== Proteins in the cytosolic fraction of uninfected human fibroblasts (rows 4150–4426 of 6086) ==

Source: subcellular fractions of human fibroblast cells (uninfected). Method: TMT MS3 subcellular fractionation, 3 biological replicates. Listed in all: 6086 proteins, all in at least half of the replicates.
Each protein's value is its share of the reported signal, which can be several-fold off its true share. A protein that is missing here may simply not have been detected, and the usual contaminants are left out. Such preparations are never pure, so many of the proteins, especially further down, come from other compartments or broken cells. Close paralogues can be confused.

PRORP (Mitochondrial ribonuclease P catalytic subunit): 29 ppm, annotated in: mitochondrion; SNX8 (Sorting nexin-8): 29 ppm, annotated in: early endosome membrane; QSER1 (Glutamine and serine-rich protein 1): 29 ppm, annotated in: chromosome; CCDC86 (Coiled-coil domain-containing protein 86): 29 ppm, annotated in: nucleus and chromosome; PRPF38B (Pre-mRNA-splicing factor 38B): 29 ppm, annotated in: nucleus; NAF1 (H/ACA ribonucleoprotein complex non-core subunit NAF1): 29 ppm, annotated in: cytoplasm and nucleus; MZT2A (Mitotic-spindle organizing protein 2A): 29 ppm, annotated in: cytoplasm and cytoskeleton; CASKIN2 (Caskin-2): 29 ppm, annotated in: cytoplasm; MAEA (E3 ubiquitin-protein transferase MAEA): 29 ppm, annotated in: cytoplasm and nucleus; PRMT7 (Protein arginine N-methyltransferase 7): 29 ppm, found in 2 of 3, annotated in: cytoplasm and cytosol; KDM5A (Lysine-specific demethylase 5A): 29 ppm, annotated in: nucleus and nucleolus; UBE2E1 (Ubiquitin-conjugating enzyme E2 E1): 29 ppm, annotated in: nucleus; NFYC (Nuclear transcription factor Y subunit gamma): 29 ppm, annotated in: nucleus; PPP2R5A (Serine/threonine-protein phosphatase 2A 56 kDa regulatory subunit alpha isoform): 29 ppm, annotated in: cytoplasm and nucleus; FUCA2 (Plasma alpha-L-fucosidase): 29 ppm, annotated in: secreted.
SUMO1 (Small ubiquitin-related modifier 1): 29 ppm, annotated in: nucleus and cytoplasm; EFHD1 (EF-hand domain-containing protein D1): 29 ppm, found in 2 of 3, annotated in: mitochondrion; CEP89 (Centrosomal protein of 89 kDa): 29 ppm, annotated in: cytoplasm and cytosol; IPO13 (Importin-13): 29 ppm, annotated in: cytoplasm and nucleus; TXNRD2 (Thioredoxin reductase 2, mitochondrial): 29 ppm, annotated in: mitochondrion; SNRPF (Small nuclear ribonucleoprotein F): 29 ppm, annotated in: cytoplasm and cytosol; PAIP2 (Polyadenylate-binding protein-interacting protein 2): 29 ppm, annotated in: cytoplasm; KIRREL1 (Kin of IRRE-like protein 1): 29 ppm, annotated in: cell membrane; KDM2A (Lysine-specific demethylase 2A): 29 ppm, annotated in: nucleus and nucleoplasm; MTX3 (Metaxin-3): 29 ppm, annotated in: mitochondrion; IFT172 (Intraflagellar transport protein 172 homolog): 29 ppm, annotated in: cell projection and cilium; GABARAPL1 (Gamma-aminobutyric acid receptor-associated protein-like 1): 29 ppm, annotated in: cytoplasmic vesicle and autophagosome; CDK7 (Cyclin-dependent kinase 7): 29 ppm, annotated in: nucleus and cytoplasm; CNOT7 (CCR4-NOT transcription complex subunit 7): 29 ppm, annotated in: nucleus and cytoplasm; TRIM27 (Zinc finger protein RFP): 29 ppm, annotated in: nucleus and cytoplasm.
PCBP4 (Poly(rC)-binding protein 4): 29 ppm, annotated in: cytoplasm; TUBG1 (Tubulin gamma-1 chain): 29 ppm, annotated in: cytoplasm and cytoskeleton; EXOSC5 (Exosome complex component RRP46): 29 ppm, annotated in: nucleus and nucleolus; FRA10AC1 (Protein FRA10AC1): 28 ppm, annotated in: nucleus; DIP2C (Disco-interacting protein 2 homolog C): 28 ppm; NELFCD (Negative elongation factor C/D): 28 ppm, annotated in: nucleus; RBPJ (Recombining binding protein suppressor of hairless): 28 ppm, annotated in: nucleus and cytoplasm; XYLT1 (Xylosyltransferase 1): 28 ppm, annotated in: Golgi and secreted; PACSIN3 (Protein kinase C and casein kinase substrate in neurons protein 3): 28 ppm, annotated in: cytoplasm and cell membrane; SLC44A2 (Choline transporter-like protein 2): 28 ppm, annotated in: cell membrane and mitochondrion; RDH11 (Retinol dehydrogenase 11): 28 ppm, annotated in: endoplasmic reticulum; RMI1 (RecQ-mediated genome instability protein 1): 28 ppm, annotated in: nucleus; PTPRG (Receptor-type tyrosine-protein phosphatase gamma): 28 ppm, annotated in: membrane; PEX14 (Peroxisomal membrane protein PEX14): 28 ppm, annotated in: peroxisome; TBC1D7 (TBC1 domain family member 7): 28 ppm, found in 2 of 3, annotated in: lysosome and cytoplasmic vesicle.
EXOSC3 (Exosome complex component RRP40): 28 ppm, annotated in: cytoplasm and nucleus; ACTR8 (Actin-related protein 8): 28 ppm, annotated in: nucleus and chromosome; NMRAL1 (NmrA-like family domain-containing protein 1): 28 ppm, annotated in: cytoplasm and perinuclear region; ERCC5 (DNA excision repair protein ERCC-5): 28 ppm, annotated in: nucleus and chromosome; WDR53 (WD repeat-containing protein 53): 28 ppm; DMAP1 (DNA methyltransferase 1-associated protein 1): 28 ppm, annotated in: nucleus and cytoplasm; NFATC3 (Nuclear factor of activated T-cells, cytoplasmic 3): 28 ppm, annotated in: cytoplasm and nucleus; TEAD3 (Transcriptional enhancer factor TEF-5): 28 ppm, annotated in: nucleus; ACSL1 (Long-chain-fatty-acid--CoA ligase 1): 28 ppm, annotated in: mitochondrion and peroxisome; POM121 (Nuclear envelope pore membrane protein POM 121): 28 ppm, annotated in: nucleus and nuclear pore complex; SHROOM1 (Protein Shroom1): 28 ppm, annotated in: cytoplasm and cytoskeleton; HARS2 (Histidine--tRNA ligase, mitochondrial): 28 ppm, annotated in: mitochondrion; CCDC57 (Coiled-coil domain-containing protein 57): 28 ppm, annotated in: cytoplasm and cytoskeleton; CREB3L1 (Cyclic AMP-responsive element-binding protein 3-like protein 1): 28 ppm, annotated in: endoplasmic reticulum and nucleus; RFX1 (MHC class II regulatory factor RFX1): 28 ppm, annotated in: nucleus.
MRPL28 (Large ribosomal subunit protein bL28m): 28 ppm, annotated in: mitochondrion; NOL9 (Polynucleotide 5'-hydroxyl-kinase NOL9): 28 ppm, annotated in: nucleus and nucleolus; SF3B5 (Splicing factor 3B subunit 5): 28 ppm, annotated in: nucleus; CLP1 (Polyribonucleotide 5'-hydroxyl-kinase Clp1): 28 ppm, annotated in: nucleus; TPD52 (Tumor protein D52): 28 ppm, found in 2 of 3; GPAA1 (GPI-anchor transamidase component GPAA1): 28 ppm, annotated in: endoplasmic reticulum; PRPF18 (Pre-mRNA-splicing factor 18): 28 ppm, annotated in: nucleus; CSRP2 (Cysteine and glycine-rich protein 2): 28 ppm, annotated in: nucleus; COMMD2 (COMM domain-containing protein 2): 28 ppm, annotated in: cytoplasm; POLR1E (DNA-directed RNA polymerase I subunit RPA49): 28 ppm, annotated in: nucleus and nucleolus; BAZ2A (Bromodomain adjacent to zinc finger domain protein 2A): 28 ppm, annotated in: nucleus and nucleolus; PCGF2 (Polycomb group RING finger protein 2): 28 ppm, annotated in: nucleus; FYTTD1 (UAP56-interacting factor): 28 ppm, annotated in: nucleus and nucleoplasm; RPP40 (Ribonuclease P protein subunit p40): 28 ppm, annotated in: nucleus and nucleolus; PPP1CC (Serine/threonine-protein phosphatase PP1-gamma catalytic subunit): 28 ppm, annotated in: cytoplasm and nucleus.
SUMF2 (Inactive C-alpha-formylglycine-generating enzyme 2): 28 ppm, annotated in: endoplasmic reticulum; MIPEP (Mitochondrial intermediate peptidase): 28 ppm, annotated in: mitochondrion; STK38L (Serine/threonine-protein kinase 38-like): 28 ppm, annotated in: cytoplasm and cytoskeleton; STX18 (Syntaxin-18): 28 ppm, annotated in: endoplasmic reticulum and Golgi; TBCK (TBC domain-containing protein kinase-like protein): 28 ppm, annotated in: cytoplasm and cytoskeleton; C1R (Complement C1r subcomponent): 28 ppm, annotated in: secreted and cell surface; GCDH (Glutaryl-CoA dehydrogenase, mitochondrial): 28 ppm, annotated in: mitochondrion; WRN (Bifunctional 3'-5' exonuclease/ATP-dependent helicase WRN): 28 ppm, annotated in: nucleus and nucleolus; GGA2 (ADP-ribosylation factor-binding protein GGA2): 28 ppm, annotated in: Golgi and endosome membrane; MPHOSPH8 (M-phase phosphoprotein 8): 28 ppm, annotated in: nucleus and chromosome; PPIL2 (RING-type E3 ubiquitin-protein ligase PPIL2): 28 ppm, annotated in: nucleus; WDR35 (WD repeat-containing protein 35): 28 ppm, annotated in: cytoplasm and cytoskeleton; WLS (Protein wntless homolog): 28 ppm, annotated in: Golgi and cytoplasmic vesicle membrane; MCUR1 (Mitochondrial calcium uniporter regulator 1): 28 ppm, annotated in: mitochondrion; RBM12B (RNA-binding protein 12B): 28 ppm.
AP5Z1 (AP-5 complex subunit zeta-1): 28 ppm, annotated in: cytoplasm and nucleus; ZEB2 (Zinc finger E-box-binding homeobox 2): 28 ppm, annotated in: nucleus and chromosome; CNST (Consortin): 28 ppm, annotated in: cell membrane and Golgi; CIAO3 (Cytosolic iron-sulfur assembly component 3): 28 ppm; PHLDA2 (Pleckstrin homology-like domain family A member 2): 28 ppm, annotated in: cytoplasm and membrane; CCDC18 (Coiled-coil domain-containing protein 18): 28 ppm, found in 2 of 3, annotated in: cytoplasm and cytoskeleton; GPN1 (GPN-loop GTPase 1): 28 ppm, annotated in: cytoplasm and nucleus; SERGEF (Secretion-regulating guanine nucleotide exchange factor): 28 ppm, annotated in: cytoplasm and nucleus; PELP1 (Proline-, glutamic acid- and leucine-rich protein 1): 28 ppm, annotated in: nucleus and nucleolus; PIK3CD (Phosphatidylinositol 4,5-bisphosphate 3-kinase catalytic subunit delta isoform): 28 ppm, annotated in: cytoplasm; CHTF18 (Chromosome transmission fidelity protein 18 homolog): 28 ppm, annotated in: nucleus; MRPS35 (Small ribosomal subunit protein mS35): 28 ppm, annotated in: mitochondrion; FKBP2 (Peptidyl-prolyl cis-trans isomerase FKBP2): 28 ppm, annotated in: endoplasmic reticulum; MLLT1 (Protein ENL): 27 ppm, annotated in: nucleus; PTX3 (Pentraxin-related protein PTX3): 27 ppm, annotated in: secreted.
ATN1 (Atrophin-1): 27 ppm, annotated in: nucleus and cytoplasm; GGA3 (ADP-ribosylation factor-binding protein GGA3): 27 ppm, annotated in: Golgi and endosome membrane; SUMF1 (Formylglycine-generating enzyme): 27 ppm, annotated in: endoplasmic reticulum; ISY1 (Pre-mRNA-splicing factor ISY1 homolog): 27 ppm, annotated in: nucleus; COA7 (Cytochrome c oxidase assembly factor 7): 27 ppm, annotated in: mitochondrion; SNUPN (Snurportin-1): 27 ppm, annotated in: nucleus and cytoplasm; PIGG (GPI ethanolamine phosphate transferase 2, catalytic subunit): 27 ppm, annotated in: endoplasmic reticulum; PWP2 (Periodic tryptophan protein 2 homolog): 27 ppm, annotated in: nucleus and nucleolus; METTL5 (rRNA N(6)-adenosine-methyltransferase METTL5): 27 ppm, found in 2 of 3, annotated in: nucleus and presynapse; TFB2M (Dimethyladenosine transferase 2, mitochondrial): 27 ppm, annotated in: mitochondrion; LENG1 (Leukocyte receptor cluster member 1): 27 ppm; BRD9 (Bromodomain-containing protein 9): 27 ppm, annotated in: nucleus; HINT3 (Adenosine 5'-monophosphoramidase HINT3): 27 ppm, annotated in: cytoplasm and nucleus; TXN2 (Thioredoxin, mitochondrial): 27 ppm, annotated in: mitochondrion; ISYNA1 (Inositol-3-phosphate synthase 1): 27 ppm, annotated in: cytoplasm.
BORCS6 (BLOC-1-related complex subunit 6): 27 ppm, annotated in: lysosome; ACSF3 (Malonate--CoA ligase ACSF3, mitochondrial): 27 ppm, annotated in: mitochondrion; IGF1R (Insulin-like growth factor 1 receptor): 27 ppm, annotated in: cell membrane; TAP1 (Antigen peptide transporter 1): 27 ppm, annotated in: endoplasmic reticulum; ZNF217 (Zinc finger protein 217): 27 ppm, annotated in: nucleus; NLE1 (Notchless protein homolog 1): 27 ppm, annotated in: nucleus and nucleolus; ELP5 (Elongator complex protein 5): 27 ppm, annotated in: nucleus and cytoplasm; APOL2 (Apolipoprotein L2): 27 ppm, annotated in: cytoplasm; JPH2 (Junctophilin-2): 27 ppm, annotated in: cell membrane and sarcoplasmic reticulum membrane; SNX15 (Sorting nexin-15): 27 ppm, annotated in: cytoplasm and membrane; ZDHHC5 (Palmitoyltransferase ZDHHC5): 27 ppm, annotated in: cell membrane and synapse; TOM1L1 (TOM1-like protein 1): 27 ppm, annotated in: Golgi and endosome membrane; CCSER2 (Serine-rich coiled-coil domain-containing protein 2): 27 ppm, annotated in: cytoplasm and cytoskeleton; UPF3A (Regulator of nonsense transcripts 3A): 27 ppm, annotated in: nucleus and cytoplasm; RGS12 (Regulator of G-protein signaling 12): 27 ppm, annotated in: nucleus and cytoplasm.
PRR5L (Proline-rich protein 5-like): 27 ppm, found in 2 of 3; SCARF2 (Scavenger receptor class F member 2): 27 ppm, annotated in: membrane; ABLIM3 (Actin-binding LIM protein 3): 27 ppm, annotated in: cytoplasm; ZNF207 (BUB3-interacting and GLEBS motif-containing protein ZNF207): 27 ppm, annotated in: nucleus and chromosome; PDK1 ([Pyruvate dehydrogenase (acetyl-transferring)] kinase isozyme 1, mitochondrial): 27 ppm, annotated in: mitochondrion; ZMAT2 (Zinc finger matrin-type protein 2): 27 ppm, annotated in: nucleus; RCOR3 (REST corepressor 3): 27 ppm, annotated in: nucleus; PCYOX1 (Prenylcysteine oxidase 1): 27 ppm, annotated in: lysosome; OSBPL5 (Oxysterol-binding protein-related protein 5): 27 ppm, annotated in: endoplasmic reticulum; RNF169 (E3 ubiquitin-protein ligase RNF169): 27 ppm, annotated in: chromosome and nucleus; LONP2 (Lon protease homolog 2, peroxisomal): 27 ppm, annotated in: peroxisome; TRIM22 (E3 ubiquitin-protein ligase TRIM22): 27 ppm, annotated in: cytoplasm and nucleus; ATP6V0A2 (V-type proton ATPase 116 kDa subunit a 2): 27 ppm, annotated in: cell membrane and endosome membrane; CHLSN (Protein cholesin): 27 ppm, annotated in: secreted; GALNT10 (Polypeptide N-acetylgalactosaminyltransferase 10): 27 ppm, annotated in: Golgi.
ID1 (DNA-binding protein inhibitor ID-1): 27 ppm, annotated in: cytoplasm and nucleus; SLC25A22 (Mitochondrial glutamate carrier 1): 27 ppm, annotated in: mitochondrion; CRELD2 (Protein disulfide isomerase CRELD2): 27 ppm, annotated in: endoplasmic reticulum; PHF6 (PHD finger protein 6): 27 ppm, annotated in: nucleus and nucleolus; AGAP3 (Arf-GAP with GTPase, ANK repeat and PH domain-containing protein 3): 27 ppm, annotated in: cytoplasm; TOE1 (Target of EGR1 protein 1): 27 ppm, annotated in: nucleus and nucleolus; QRSL1 (Glutamyl-tRNA(Gln) amidotransferase subunit A, mitochondrial): 27 ppm, annotated in: mitochondrion; SHROOM2 (Protein Shroom2): 27 ppm, annotated in: apical cell membrane and cell junction; MFN1 (Mitofusin-1): 27 ppm, annotated in: mitochondrion and cytoplasm; RPL37 (Large ribosomal subunit protein eL37): 27 ppm, annotated in: cytoplasm; FOXP1 (Forkhead box protein P1): 27 ppm, annotated in: nucleus; MAN1A2 (Mannosyl-oligosaccharide 1,2-alpha-mannosidase IB): 27 ppm, annotated in: Golgi; ZFP91 (E3 ubiquitin-protein ligase ZFP91): 27 ppm, annotated in: nucleus; WDR18 (WD repeat-containing protein 18): 27 ppm, annotated in: nucleus and nucleolus; ADPGK (ADP-dependent glucokinase): 27 ppm, annotated in: secreted.
YRDC (Threonylcarbamoyl-AMP synthase): 26 ppm, annotated in: cytoplasm and mitochondrion; SUZ12 (Polycomb protein SUZ12): 26 ppm, annotated in: nucleus; PDZD11 (PDZ domain-containing protein 11): 26 ppm, annotated in: secreted and cytoplasm; RPRD1A (Regulation of nuclear pre-mRNA domain-containing protein 1A): 26 ppm, annotated in: nucleus; PARP12 (Protein mono-ADP-ribosyltransferase PARP12): 26 ppm, annotated in: nucleus and Golgi; NBEAL1 (Neurobeachin-like protein 1): 26 ppm; GADD45GIP1 (Large ribosomal subunit protein mL64): 26 ppm, annotated in: mitochondrion and nucleus; LOX (Protein-lysine 6-oxidase): 26 ppm, annotated in: secreted and extracellular space; CHD1L (Chromodomain-helicase-DNA-binding protein 1-like): 26 ppm, annotated in: nucleus and chromosome; GRB10 (Growth factor receptor-bound protein 10): 26 ppm, annotated in: cytoplasm; CHMP4C (Charged multivesicular body protein 4c): 26 ppm, annotated in: cytoplasm and cytosol; TCEA3 (Transcription elongation factor A protein 3): 26 ppm, annotated in: nucleus; CENPB (Major centromere autoantigen B): 26 ppm, annotated in: nucleus and chromosome; ZNF830 (Zinc finger protein 830): 26 ppm, annotated in: nucleus and chromosome; FASTKD2 (FAST kinase domain-containing protein 2, mitochondrial): 26 ppm, annotated in: mitochondrion.
GCSH (Glycine cleavage system H protein, mitochondrial): 26 ppm, annotated in: mitochondrion; GTF2H1 (General transcription factor IIH subunit 1): 26 ppm, annotated in: nucleus; TNFAIP1 (BTB/POZ domain-containing adapter for CUL3-mediated RhoA degradation protein 2): 26 ppm, annotated in: cytoplasm and nucleus; EFNB2 (Ephrin-B2): 26 ppm, annotated in: cell membrane and cell junction; ACADS (Short-chain specific acyl-CoA dehydrogenase, mitochondrial): 26 ppm, annotated in: mitochondrion; DCAF11 (DDB1- and CUL4-associated factor 11): 26 ppm; POLR3E (DNA-directed RNA polymerase III subunit RPC5): 26 ppm, annotated in: nucleus; FUT11 (GDP-fucose protein O-fucosyltransferase 4): 26 ppm, annotated in: endoplasmic reticulum; MRPL3 (Large ribosomal subunit protein uL3m): 26 ppm, annotated in: mitochondrion; CDK19 (Cyclin-dependent kinase 19): 26 ppm, annotated in: cytoplasm and perinuclear region; IL18 (Interleukin-18): 26 ppm, annotated in: cytoplasm and cytosol; NKTR (NK-tumor recognition protein): 26 ppm, annotated in: cell membrane; KCTD15 (BTB/POZ domain-containing protein KCTD15): 26 ppm, annotated in: nucleus; FNIP1 (Folliculin-interacting protein 1): 26 ppm, annotated in: lysosome and cytoplasm; TMX1 (Thioredoxin-related transmembrane protein 1): 26 ppm, annotated in: endoplasmic reticulum and mitochondrion.
PSMB9 (Proteasome subunit beta type-9): 26 ppm, found in 2 of 3, annotated in: cytoplasm and nucleus; RBMS1 (RNA-binding motif, single-stranded-interacting protein 1): 26 ppm, annotated in: nucleus; MED4 (Mediator of RNA polymerase II transcription subunit 4): 26 ppm, annotated in: nucleus; SGF29 (SAGA-associated factor 29): 26 ppm, annotated in: nucleus; FAU (Ubiquitin-like FUBI-ribosomal protein eS30 fusion protein): 26 ppm, annotated in: cytoplasm and nucleus; DGCR8 (Microprocessor complex subunit DGCR8): 26 ppm, annotated in: nucleus and nucleolus; AGO3 (Protein argonaute-3): 26 ppm, annotated in: cytoplasm and p-body; GATAD2B (Transcriptional repressor p66-beta): 26 ppm, annotated in: nucleus and chromosome; BLOC1S2 (Biogenesis of lysosome-related organelles complex 1 subunit 2): 26 ppm, annotated in: cytoplasm and cytoskeleton; ERBB2 (Receptor tyrosine-protein kinase erbB-2): 26 ppm, annotated in: cell membrane and cell projection; ACOX3 (Peroxisomal acyl-coenzyme A oxidase 3): 26 ppm, annotated in: peroxisome; CAB39L (Calcium-binding protein 39-like): 26 ppm; AHDC1 (Transcription factor Gibbin): 26 ppm, annotated in: nucleus and chromosome; SPRYD3 (SPRY domain-containing protein 3): 26 ppm; LIX1L (LIX1-like protein): 26 ppm.
MED23 (Mediator of RNA polymerase II transcription subunit 23): 26 ppm, annotated in: nucleus; TPRN (Taperin): 26 ppm, annotated in: cell projection and stereocilium; SEC11A (Signal peptidase complex catalytic subunit SEC11A): 26 ppm, annotated in: endoplasmic reticulum; ALKBH5 (RNA demethylase ALKBH5): 26 ppm, annotated in: nucleus; KATNIP (Katanin-interacting protein): 26 ppm, annotated in: cytoplasm and cytoskeleton; CCDC137 (Coiled-coil domain-containing protein 137): 26 ppm, annotated in: chromosome; DIABLO (Diablo IAP-binding mitochondrial protein): 26 ppm, annotated in: mitochondrion and cytoplasm; EIPR1 (EARP and GARP complex-interacting protein 1): 26 ppm, annotated in: Golgi; PTPN21 (Tyrosine-protein phosphatase non-receptor type 21): 26 ppm, annotated in: cytoplasm and cytoskeleton; PLEKHF1 (Pleckstrin homology domain-containing family F member 1): 25 ppm, annotated in: nucleus and cytoplasm; RCL1 (RNA 3'-terminal phosphate cyclase-like protein): 25 ppm, annotated in: nucleus and nucleolus; CERCAM (Inactive glycosyltransferase 25 family member 3): 25 ppm, annotated in: endoplasmic reticulum; UIMC1 (BRCA1-A complex subunit RAP80): 25 ppm, annotated in: nucleus; BIRC5 (Baculoviral IAP repeat-containing protein 5): 25 ppm, annotated in: cytoplasm and nucleus; MRPL14 (Large ribosomal subunit protein uL14m): 25 ppm, annotated in: mitochondrion.
DIMT1 (Dimethyladenosine transferase): 25 ppm, annotated in: nucleus and nucleoplasm; ABHD11 (sn-1-specific diacylglycerol lipase ABHD11): 25 ppm, annotated in: mitochondrion; DNASE2 (Deoxyribonuclease-2-alpha): 25 ppm, annotated in: lysosome; PHYH (Phytanoyl-CoA dioxygenase, peroxisomal): 25 ppm, annotated in: peroxisome; NDUFAF2 (NADH dehydrogenase [ubiquinone] 1 alpha subcomplex assembly factor 2): 25 ppm, annotated in: mitochondrion; USE1 (Vesicle transport protein USE1): 25 ppm, annotated in: endoplasmic reticulum; FST (Follistatin): 25 ppm, annotated in: secreted and nucleus; RPF2 (Ribosome production factor 2 homolog): 25 ppm, annotated in: nucleus and nucleolus; DHTKD1 (2-oxoadipate dehydrogenase complex component E1): 25 ppm, annotated in: mitochondrion; DCBLD1 (Discoidin, CUB and LCCL domain-containing protein 1): 25 ppm, annotated in: membrane; GOLPH3L (Golgi phosphoprotein 3-like): 25 ppm, found in 2 of 3, annotated in: Golgi; PLEKHM1 (Pleckstrin homology domain-containing family M member 1): 25 ppm, annotated in: autolysosome membrane and endosome membrane; PLAUR (Urokinase plasminogen activator surface receptor): 25 ppm, annotated in: cell membrane and cell projection; STX3 (Syntaxin-3): 25 ppm, annotated in: apical cell membrane and nucleus; NDUFAF5 (Arginine-hydroxylase NDUFAF5, mitochondrial): 25 ppm, annotated in: mitochondrion.
VASN (Vasorin): 25 ppm, annotated in: membrane and secreted; BRD1 (Bromodomain-containing protein 1): 25 ppm, annotated in: nucleus and chromosome; NCSTN (Nicastrin): 25 ppm, annotated in: membrane and cytoplasmic vesicle membrane; DIPK1A (Divergent protein kinase domain 1A): 25 ppm, annotated in: endoplasmic reticulum; AMFR (E3 ubiquitin-protein ligase AMFR): 25 ppm, annotated in: endoplasmic reticulum; TMA16 (Translation machinery-associated protein 16): 25 ppm, annotated in: nucleus; ZFAND2B (AN1-type zinc finger protein 2B): 25 ppm, annotated in: endoplasmic reticulum; RBMXL1 (RNA binding motif protein, X-linked-like-1): 25 ppm, annotated in: nucleus; FNBP4 (Formin-binding protein 4): 25 ppm; SYPL1 (Synaptophysin-like protein 1): 25 ppm, annotated in: cytoplasmic vesicle membrane and melanosome; CAMKK1 (Calcium/calmodulin-dependent protein kinase kinase 1): 25 ppm, annotated in: cytoplasm and nucleus; TXNIP (Thioredoxin-interacting protein): 25 ppm, annotated in: cytoplasm and nucleus; ZBTB38 (Zinc finger and BTB domain-containing protein 38): 25 ppm, annotated in: nucleus and chromosome; IDH3G (Isocitrate dehydrogenase [NAD] subunit gamma, mitochondrial): 25 ppm, annotated in: mitochondrion; CPEB4 (Cytoplasmic polyadenylation element-binding protein 4): 25 ppm, annotated in: cytoplasm and cell projection.
CTSZ (Cathepsin Z): 25 ppm, annotated in: lysosome; SMARCA2 (SWI/SNF-related matrix-associated actin-dependent regulator of chromatin subfamily A member 2): 25 ppm, annotated in: nucleus; TUBGCP6 (Gamma-tubulin complex component 6): 25 ppm, annotated in: cytoplasm and cytoskeleton; TRHDE (Thyrotropin-releasing hormone-degrading ectoenzyme): 25 ppm, annotated in: membrane; MIS18BP1 (Mis18-binding protein 1): 25 ppm, annotated in: nucleus and chromosome; ZNF532 (Zinc finger protein 532): 25 ppm, annotated in: nucleus; DPY19L4 (Probable C-mannosyltransferase DPY19L4): 25 ppm, annotated in: membrane; SASS6 (Spindle assembly abnormal protein 6 homolog): 25 ppm, annotated in: cytoplasm and cytoskeleton; INTS10 (Integrator complex subunit 10): 25 ppm, annotated in: nucleus; SLX9 (Ribosome biogenesis protein SLX9 homolog): 25 ppm, annotated in: nucleus and nucleolus; SLC4A2 (Anion exchange protein 2): 25 ppm, annotated in: apical cell membrane and basolateral cell membrane; CEP63 (Centrosomal protein of 63 kDa): 25 ppm, annotated in: cytoplasm and cytoskeleton; AKAP17A (A-kinase anchor protein 17A): 25 ppm, annotated in: nucleus; NUP43 (Nucleoporin Nup43): 25 ppm, annotated in: chromosome and centromere; CORO1A (Coronin-1A): 25 ppm, annotated in: cytoplasm and cytoskeleton.
RNF181 (E3 ubiquitin-protein ligase RNF181): 25 ppm, found in 2 of 3; TTN (Titin): 25 ppm, annotated in: cytoplasm and nucleus; PIP4K2A (Phosphatidylinositol 5-phosphate 4-kinase type-2 alpha): 25 ppm, annotated in: cell membrane and nucleus; TCIRG1 (V-type proton ATPase 116 kDa subunit a 3): 25 ppm, annotated in: membrane; NID1 (Nidogen-1): 25 ppm, annotated in: secreted and extracellular space; VTI1A (Vesicle transport through interaction with t-SNAREs homolog 1A): 25 ppm, annotated in: cytoplasmic vesicle and Golgi; WAC (WW domain-containing adapter protein with coiled-coil): 25 ppm, annotated in: nucleus.